## Proteins of laser-microdissected human tubulointerstitium from kidney biopsies in idiopathic nephrotic syndrome (1 to 321 of 1285)

Tubulointerstitium, the tubules and the connective tissue between them, was laser-cut from formalin-fixed, paraffin-embedded diagnostic biopsies of children and adults with idiopathic nephrotic syndrome. The biopsies showed either minimal change disease or focal segmental glomerulosclerosis, and both are combined here. Proximal tubules take up part of the protein that leaks through the damaged glomerular filter in this condition.

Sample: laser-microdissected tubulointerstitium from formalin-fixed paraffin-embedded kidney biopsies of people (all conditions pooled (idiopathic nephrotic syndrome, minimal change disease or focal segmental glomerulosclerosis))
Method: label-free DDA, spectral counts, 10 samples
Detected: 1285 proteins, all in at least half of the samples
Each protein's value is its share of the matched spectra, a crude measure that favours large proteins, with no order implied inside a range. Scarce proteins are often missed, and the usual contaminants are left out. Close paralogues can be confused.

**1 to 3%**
HSPG2
LRP2

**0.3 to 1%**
ACSM2A
ACTB
ACTN4
AHNAK
ALB
ALDH6A1
ALDOB
ANPEP
ANXA2
ATP1A1
ATP5F1A
ATP5F1B
CAT
CLTC
COL6A3
CUBN
ENO1
FBN1
FLNA
GAPDH
GATM
GLUD1
H4C1
HBB
HSPA5
HSPD1
JUP
KRT8
LAMA5
LMNA
MYH9
PCK2
PGK1
PKM
PLEC
SPTAN1
SPTBN1
TUBA1B
TUBB4B
VCL
VIM

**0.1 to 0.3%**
A2M
A2ML1
ABAT
ACAA2
ACADM
ACADVL
ACAT1
ACO1
ACO2
ACSF2
ACSL1
ACSM2B
ACTA2
ACY1
ADH1B
AGMAT
AGRN
AHCY
AIFM1
AK2
AK4
AKR1A1
AKR7A3
ALDH1A1
ALDH1L1
ALDH2
ALDH4A1
ALDH7A1
ALDH9A1
ALDOA
ANXA1
ANXA4
ANXA5
ANXA6
APOA1
APOA4
APOE
ARG1
ASS1
ATP1B1
ATP6V1A
ATP6V1B2
AZGP1
BDH2
BHMT
BLMH
C11orf54
C3
CA2
CAPN1
CBR1
CCT8
CDH16
CHDH
CNDP2
COL18A1
COL1A1
COL1A2
COL4A2
COL6A1
COL6A2
CRYAB
CRYL1
CRYZ
CTSD
DCXR
DDAH1
DDC
DECR1
DLST
DMGDH
DPEP1
DPP4
DPYS
DPYSL2
DYNC1H1
ECH1
ECHS1
EEF1A1
EEF2
EHHADH
EIF4A1
EMILIN1
ETFA
ETFB
EZR
FBP1
FGB
FGG
FH
FLNB
FN1
FTCD
GANAB
GDI2
GGT1
GLYAT
GOT1
GOT2
GPD1
GPI
GPX3
GSDMA
GSN
GSTA1
GSTP1
H1-4
H2AC4
H2BC5
H3-3A
HADHA
HADHB
HAL
HBA1
HIBCH
HNRNPA1
HNRNPA2B1
HNRNPC
HNRNPK
HNRNPM
HNRNPU
HSD17B10
HSP90AA1
HSP90AB1
HSP90B1
HSPA1A
HSPA8
HSPA9
HSPB1
IDH2
IGHA1
KHK
KRT18
KRT19
LAMB2
LAMC1
LAP3
LDHA
LDHB
LMNB2
LRPPRC
LTF
LYZ
MAOB
MDH2
MGAM
MME
MTHFD1
MVP
MYH10
MYL6
NCL
NDUFS1
NHERF1
NID1
NID2
NNT
NPEPPS
OGDH
P0DOX5 (Immunoglobulin gamma-1 heavy chain)
P0DOX7 (Immunoglobulin kappa light chain)
PARK7
PBLD
PC
PCCA
PCCB
PDHA1
PDHB
PDIA3
PDZK1
PEBP1
PEPD
PFKL
PFN1
PGM1
PHB1
PHB2
PKP1
PNP
POF1B
PPIA
PRDX1
PRDX2
PRDX3
PRDX5
PRDX6
PSMA7
RACK1
RPL13A
RPL18
RPL4
RPL8
RPS2
RPS27A
RPS3
RPS3A
RPS8
RPSA
S100A8
S100A9
SDHA
SELENBP1
SERPINA1
SERPINA3
SHMT1
SLC25A5
SORD
SUCLG2
TCP1
TF
TINAG
TKFC
TKT
TLN1
TPI1
TPM4
TST
TUFM
UBA1
UMOD
UQCRC1
UQCRC2
VCP
VDAC1
VTN
YWHAE

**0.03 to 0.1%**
ACOT1
ACTN1
AKR7A2
AOC1
ASAH1
ATP5PB
ATP5PO
ATP6V1E1
BCAM
CALB1
CALD1
CCT3
CLU
COL14A1
COX4I1
DDX3X
ECI1
EPHX2
FABP3
FABP5
GDA
GSTM3
HSD17B4
HSPE1
IQGAP1
LAMB1
LGALS7
MACROH2A1
MDH1
MSN
MYL12A
NDUFV1
P4HB
PCBP1
PCK1
PDCD6IP
PKLR
PLS3
RAB11B
RIDA
RNH1
RPL23A
RPL3
RPL6
RPS11
RPS4X
RPS6
SERPINA12
SFPQ
SRSF1
TAGLN2
UGT2B7

The proximal tubule stands out: the endocytic receptors megalin (LRP2) and cubilin, aminopeptidase N, glycine amidinotransferase, aldolase B and the gluconeogenic enzyme PCK2 rank high, as do many mitochondrial enzymes. Perlecan, collagen VI and fibrillin-1 represent the basement membranes and interstitial matrix. Albumin and hemoglobin come partly from blood and from protein filtered into the tubules.